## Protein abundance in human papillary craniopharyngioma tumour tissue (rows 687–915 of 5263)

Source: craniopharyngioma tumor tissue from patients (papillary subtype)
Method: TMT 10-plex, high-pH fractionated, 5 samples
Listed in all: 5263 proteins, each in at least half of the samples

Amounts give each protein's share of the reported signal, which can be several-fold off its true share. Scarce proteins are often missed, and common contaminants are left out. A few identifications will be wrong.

DDX5 – Probable ATP-dependent RNA helicase DDX5 — 0.03%
A0A140VK56 – Transaldolase — 0.03%
BSG – Basigin — 0.03%
CNDP2 – Cytosolic non-specific dipeptidase — 0.03%
ESYT2 – Extended synaptotagmin-2 — 0.03%
CAST – Calpastatin — 0.03%
ARPC4 – Actin-related protein 2/3 complex subunit 4 — 0.03%
RUVBL2 – RuvB-like 2 — 0.03%
HNRNPH2 – Heterogeneous nuclear ribonucleoprotein H2 — 0.03%
MRC2 – C-type mannose receptor 2 — 0.03%
PSMC3 – 26S proteasome regulatory subunit 6A — 0.029%
C1QB – Complement C1q subcomponent subunit B — 0.029%
GNA11 – Guanine nucleotide-binding protein subunit alpha-11 — 0.029%
SLC3A2 – Amino acid transporter heavy chain SLC3A2 — 0.029%
RARS1 – Arginine--tRNA ligase, cytoplasmic — 0.029%
PRIC295 – Peroxisome proliferator activated receptor interacting complex protein — 0.029%
PALLD – Palladin — 0.029%
ETFDH – Electron transfer flavoprotein-ubiquinone oxidoreductase, mitochondrial — 0.029%
RAB5C – Ras-related protein Rab-5C — 0.029%
LYN – Tyrosine-protein kinase — 0.029%
PGM1 – Phosphoglucomutase-1 — 0.029%
VARS – Valine--tRNA ligase — 0.029%
A0A140VJW5 – Testicular tissue protein Li 192 — 0.029%
RPL11 – Large ribosomal subunit protein uL5 — 0.029%
REEP5 – Receptor expression-enhancing protein 5 — 0.029%
SGPL1 – Sphingosine-1-phosphate lyase 1 — 0.029%
SYNM – Synemin — 0.029%
LACTB – Serine beta-lactamase-like protein LACTB, mitochondrial — 0.029%
APOA4 – Apolipoprotein A-IV — 0.029%
EIF2S3 – Eukaryotic translation initiation factor 2 subunit 3 — 0.029%
ACOT9 – Acyl-coenzyme A thioesterase 9, mitochondrial — 0.029%
HEL-S-129m – Epididymis secretory sperm binding protein Li 129m — 0.029%
PSMD13 – Proteasome (Prosome, macropain) 26S subunit, non-ATPase, 13, isoform CRA_a — 0.029%
NUP93 – Nuclear pore complex protein Nup93 — 0.029%
ERO1A – ERO1-like protein alpha — 0.029%
SLC25A20 – Mitochondrial carnitine/acylcarnitine carrier protein — 0.029%
HNRPF – Heterogeneous nuclear ribonucleoprotein F, isoform CRA_a — 0.028%
U2AF2 – Splicing factor U2AF 65 kDa subunit — 0.028%
ARL6IP5 – PRA1 family protein — 0.028%
CD47 – Leukocyte surface antigen CD47 — 0.028%
CAVIN1 – Caveolae-associated protein 1 — 0.028%
RPS17 – Small ribosomal subunit protein eS17 — 0.028%
TOR1AIP1 – Torsin-1A-interacting protein 1 — 0.028%
CAMK2D – Calcium/calmodulin-dependent protein kinase type II subunit delta — 0.028%
CAT – Catalase — 0.028%
PFKP – ATP-dependent 6-phosphofructokinase, platelet type — 0.028%
FSCN1 – Fascin — 0.028%
CPT1A – Carnitine O-palmitoyltransferase 1, liver isoform — 0.028%
TRIM25 – E3 ubiquitin/ISG15 ligase TRIM25 — 0.028%
SACM1L – Phosphatidylinositol-3-phosphatase SAC1 — 0.028%
MCCC2 – Methylcrotonoyl-CoA carboxylase beta chain, mitochondrial — 0.028%
A0A140VKF3 – Testis tissue sperm-binding protein Li 70n — 0.028%
GC – Vitamin D-binding protein — 0.028%
ATP6V0A1 – V-type proton ATPase 116 kDa subunit a 1 — 0.028%
COX4I1 – Cytochrome c oxidase subunit 4 isoform 1, mitochondrial — 0.028%
MARCKS – Myristoylated alanine-rich C-kinase substrate — 0.028%
RPL17 – Large ribosomal subunit protein uL22 — 0.028%
NCKAP1 – Nck-associated protein 1 — 0.028%
SHMT2 – Serine hydroxymethyltransferase, mitochondrial — 0.028%
YWHAG – 14-3-3 protein gamma — 0.027%
ABHD10 – Palmitoyl-protein thioesterase ABHD10, mitochondrial — 0.027%
PCBP1 – Epididymis secretory protein Li 85 — 0.027%
KNG1 – Kininogen 1, isoform CRA_b — 0.027%
SF3B2 – Splicing factor 3B subunit 2 — 0.027%
APOC1 – Apolipoprotein C-I, isoform CRA_a — 0.027%
IDH3A – Isocitrate dehydrogenase [NAD] subunit alpha, mitochondrial — 0.027%
EEF1D – Elongation factor 1-delta — 0.027%
EEA1 – Early endosome antigen 1 — 0.027%
DNAJB1 – DnaJ homolog subfamily B member 1 — 0.027%
NDUFA13 – NADH dehydrogenase [ubiquinone] 1 alpha subcomplex subunit 13 — 0.027%
DBT – Lipoamide acyltransferase component of branched-chain alpha-keto acid dehydrogenase complex, mitochondrial — 0.027%
B0AZP3 – cDNA, FLJ79483, highly similar to Homo sapiens guanylate binding protein family, member 6 (GBP6), mRNA — 0.027%
A6XND7 – Proopiomelanocortin preproprotein — 0.027%
MAP4 – Microtubule-associated protein — 0.027%
ARF6 – ADP-ribosylation factor 6 — 0.027%
GNG12 – Guanine nucleotide-binding protein G(I)/G(S)/G(O) subunit gamma-12 — 0.027%
APOOL – MICOS complex subunit — 0.027%
A8K9T3 – cDNA FLJ76467, highly similar to Homo sapiens acyl-CoA synthetase long-chain family member 1 (ACSL1), mRNA — 0.027%
SRPRB – Signal recognition particle receptor subunit beta — 0.027%
DYSF – Dysferlin — 0.027%
DHRS1 – Dehydrogenase/reductase SDR family member 1 — 0.027%
C5 – Complement C5 — 0.027%
VAPA – Vesicle-associated membrane protein-associated protein A — 0.027%
CAPZA2 – Capping protein (Actin filament) muscle Z-line, alpha 2 — 0.027%
FASN – Fatty acid synthase — 0.026%
SLC25A13 – Electrogenic aspartate/glutamate antiporter SLC25A13, mitochondrial — 0.026%
HMGCL – Hydroxymethylglutaryl-CoA lyase, mitochondrial — 0.026%
EIF3L – Eukaryotic translation initiation factor 3 subunit L — 0.026%
CPE – Carboxypeptidase E — 0.026%
ANK3 – Ankyrin-3 — 0.026%
PDLIM1 – PDZ and LIM domain protein 1 — 0.026%
TIMM44 – Mitochondrial import inner membrane translocase subunit TIM44 — 0.026%
KARS1 – Lysine--tRNA ligase — 0.026%
GNB1 – Guanine nucleotide binding protein (G protein), beta polypeptide 1, isoform CRA_a — 0.026%
B4E1Z4 – cDNA FLJ55673, highly similar to Complement factor B (EC 3.4.21.47) — 0.026%
ARF3 – ADP-ribosylation factor 3 — 0.026%
A0A109NGN6 – Proteasome subunit alpha type — 0.026%
DKFZp686M24218 – Uncharacterized protein DKFZp686M24218 — 0.026%
B2R6D0 – cDNA, FLJ92896, highly similar to Homo sapiens proteasome (prosome, macropain) 26S subunit, non-ATPase, 1 (PSMD1), mRNA — 0.026%
MAPRE1 – Microtubule-associated protein RP/EB family member 1 — 0.026%
RPL27 – 60S ribosomal protein L27 — 0.026%
LAMP1 – Lysosome-associated membrane glycoprotein 1 — 0.026%
ATP5PF – ATP synthase peripheral stalk subunit F6, mitochondrial — 0.026%
TJP1 – Tight junction protein 1 (Zona occludens 1), isoform CRA_a — 0.026%
AMBP – Protein AMBP — 0.026%
RPS6 – 40S ribosomal protein S6 — 0.026%
YWHAH – Tyrosine 3-monooxygenase/tryptophan 5-monooxygenase activation protein, eta polypeptide, isoform CRA_b — 0.026%
GRPEL1 – GrpE protein homolog 1, mitochondrial — 0.026%
XPO1 – Exportin-1 — 0.026%
NUP205 – Nuclear pore complex protein Nup205 — 0.026%
MECP2 – Methyl-CpG-binding protein 2 — 0.025%
DCTN2 – Dynactin subunit 2 — 0.025%
PGRMC2 – Membrane-associated progesterone receptor component 2 — 0.025%
PHGDH – D-3-phosphoglycerate dehydrogenase — 0.025%
COL4A1 – Collagen alpha-1(IV) chain — 0.025%
GALNT2 – Polypeptide N-acetylgalactosaminyltransferase — 0.025%
PLGRKT – Plasminogen receptor (KT) — 0.025%
B4E0N6 – cDNA FLJ56280, highly similar to Endoplasmic reticulum-Golgi intermediate compartment protein 1 — 0.025%
PSMA1 – Proteasome subunit alpha type-1 — 0.025%
MTHFD1 – C-1-tetrahydrofolate synthase, cytoplasmic — 0.025%
CDH1 – E-cadherin 1 — 0.025%
DNAJC11 – DnaJ homolog subfamily C member 11 — 0.025%
ITIH4 – ITIH4 protein — 0.025%
SLC25A1 – Plasma membrane citrate carrier — 0.025%
HEL32 – Epididymis luminal protein 32 — 0.025%
B4DQE1 – Annexin — 0.025%
QARS1 – Glutamine--tRNA ligase — 0.025%
FHL1 – Four and a half LIM domains protein 1 — 0.025%
FAM162A – Protein FAM162A — 0.025%
RPL23 – Ribosomal protein L23, isoform CRA_b — 0.025%
CPOX – Oxygen-dependent coproporphyrinogen-III oxidase, mitochondrial — 0.025%
RPLP1 – Ribosomal protein, large, P1, isoform CRA_a — 0.025%
VAPB – Vesicle-associated membrane protein-associated protein B/C — 0.025%
SSB – Autoantigen La — 0.025%
HM13 – Signal peptide peptidase — 0.025%
SSR4 – Translocon-associated protein subunit delta — 0.025%
TFG/ALK – Tyrosine-protein kinase receptor — 0.025%
A0A140VK27 – Leukotriene A(4) hydrolase — 0.025%
PGRMC1 – PGRMC1 protein — 0.024%
NDUFAB1 – Acyl carrier protein, mitochondrial — 0.024%
DHRS7 – Dehydrogenase/reductase SDR family member 7 — 0.024%
RAP2B – Ras-related protein Rap-2b — 0.024%
B7Z5W1 – cDNA FLJ54854, highly similar to Junctional adhesion molecule A — 0.024%
B3KXW5 – cDNA FLJ46199 fis, clone TESTI4007965, highly similar to AP-1 complex subunit gamma-1 — 0.024%
STT3B – Dolichyl-diphosphooligosaccharide--protein glycosyltransferase subunit STT3B — 0.024%
RPL26 – Large ribosomal subunit protein uL24 — 0.024%
CSRP1 – Cysteine and glycine-rich protein 1 — 0.024%
PSMD12 – Proteasome (Prosome, macropain) 26S subunit, non-ATPase, 12, isoform CRA_a — 0.024%
RPL8 – Large ribosomal subunit protein uL2 — 0.024%
COX5A – Cytochrome c oxidase subunit 5A, mitochondrial — 0.024%
TNPO1 – Transportin 1, isoform CRA_a — 0.024%
NOP58 – Nucleolar protein 58 — 0.024%
FLII – Protein flightless-1 homolog — 0.024%
APCS – Serum amyloid P-component — 0.024%
TMED4 – Transmembrane emp24 domain-containing protein 4 — 0.024%
ITGA3 – Integrin alpha-3 — 0.024%
AKR1A1 – Aldo-keto reductase family 1 member A1 — 0.024%
PSMA6 – Proteasome subunit alpha type — 0.024%
RAB2B – Ras-related protein Rab-2B — 0.024%
GNAI3 – Guanine nucleotide-binding protein G(i) subunit alpha-3 — 0.024%
EHD2 – EH domain-containing protein 2 — 0.024%
AP3D1 – AP-3 complex subunit delta-1 — 0.024%
SNX1 – Sorting nexin-1 — 0.024%
B2RDE8 – cDNA, FLJ96580, highly similar to Homo sapiens hepatoma-derived growth factor (high-mobility group protein 1-like) (HDGF), mRNA — 0.024%
HEL-S-276 – Proteasome subunit alpha type — 0.024%
B2R8R5 – cDNA, FLJ94025, highly similar to Homo sapiens tripartite motif-containing 28 (TRIM28), mRNA — 0.023%
SEC24D – Protein transport protein Sec24D — 0.023%
PSMD11 – 26S proteasome non-ATPase regulatory subunit 11 — 0.023%
HIBADH – 3-hydroxyisobutyrate dehydrogenase — 0.023%
RCN1 – Reticulocalbin-1 — 0.023%
HEL-S-29 – Creatine kinase brain isoform 1 — 0.023%
MANF – Mesencephalic astrocyte-derived neurotrophic factor — 0.023%
KHDRBS1 – KH domain-containing, RNA-binding, signal transduction-associated protein 1 — 0.023%
ASPN – ASPN protein — 0.023%
RBM14 – RNA-binding protein 14 — 0.023%
NDUFV2 – NADH dehydrogenase [ubiquinone] flavoprotein 2, mitochondrial — 0.023%
B2RDQ3 – cDNA, FLJ96718, highly similar to Homo sapiens splicing factor, arginine/serine-rich 10 (transformer 2 homolog, Drosophila) (SFRS10), mRNA — 0.023%
SNRPD3 – Small nuclear ribonucleoprotein Sm D3 — 0.023%
ARHG – ARHG protein — 0.023%
STAT1 – Signal transducer and activator of transcription 1-alpha/beta — 0.023%
BZW1 – eIF5-mimic protein 2 — 0.023%
PDCD6 – Programmed cell death protein 6 — 0.023%
PKP2 – Plakophilin-2 — 0.023%
CTSG – Cathepsin G — 0.023%
AP1B1 – AP-1 complex subunit beta-1 — 0.023%
B4DVA7 – Beta-hexosaminidase — 0.023%
CAPRIN1 – Caprin-1 — 0.023%
SEC13 – Protein SEC13 homolog — 0.023%
FIS1 – Mitochondrial fission 1 protein — 0.023%
WARS1 – Tryptophan--tRNA ligase, cytoplasmic — 0.022%
DNAJA1 – DnaJ homolog subfamily A member 1 — 0.022%
UNC84A – Unc-84 homolog A (C. elegans) — 0.022%
LRRC47 – Leucine-rich repeat-containing protein 47 — 0.022%
APOD – Apolipoprotein D — 0.022%
COL2A1 – Collagen alpha-1(II) chain — 0.022%
RPL24 – Large ribosomal subunit protein eL24 — 0.022%
PRPF19 – Pre-mRNA-processing factor 19 — 0.022%
MACROH2A2 – Core histone macro-H2A.2 — 0.022%
AHCY – Adenosylhomocysteinase — 0.022%
EHD4 – EH-domain containing 4, isoform CRA_a — 0.022%
NIPSNAP1 – Protein NipSnap homolog 1 — 0.022%
ABAT – 4-aminobutyrate aminotransferase, mitochondrial — 0.022%
SET – SET — 0.022%
AIF1 – Allograft inflammatory factor 1 — 0.022%
AGK – Acylglycerol kinase, mitochondrial — 0.022%
FBXO2 – F-box only protein 2 — 0.022%
VPS13C – Intermembrane lipid transfer protein VPS13C — 0.022%
A8K588 – cDNA FLJ76823, highly similar to Homo sapiens splicing factor, arginine/serine-rich 6 (SFRS6), mRNA — 0.022%
DKC1 – H/ACA ribonucleoprotein complex subunit DKC1 — 0.022%
RPS10 – Small ribosomal subunit protein eS10 — 0.022%
FLNC – Filamin-C — 0.022%
NES – Nestin, isoform CRA_c — 0.022%
SCCPDH – Saccharopine dehydrogenase-like oxidoreductase — 0.022%
STXBP1 – Syntaxin-binding protein 1 — 0.022%
ATP1A2 – Sodium/potassium-transporting ATPase subunit alpha-2 — 0.022%
IVD – Isovaleryl-CoA dehydrogenase, mitochondrial — 0.022%
ATP5MG – ATP synthase F(0) complex subunit g, mitochondrial — 0.022%
EMC1 – ER membrane protein complex subunit 1 — 0.022%
COX5B – Cytochrome c oxidase subunit 5B, mitochondrial — 0.022%
PGD – 6-phosphogluconate dehydrogenase, decarboxylating — 0.022%
RPL28 – Large ribosomal subunit protein eL28 — 0.022%
TAGLN – Transgelin — 0.021%
VWA8 – von Willebrand factor A domain-containing protein 8 — 0.021%
CALU – Calumenin — 0.021%
RAP1A – Ras-related protein Rap-1A — 0.021%
EIF3B – Eukaryotic translation initiation factor 3 subunit B — 0.021%
AGPS – Alkyldihydroxyacetonephosphate synthase, peroxisomal — 0.021%
RPL21 – RPL21 protein — 0.021%
GNA13 – Guanine nucleotide-binding protein subunit alpha-13 — 0.021%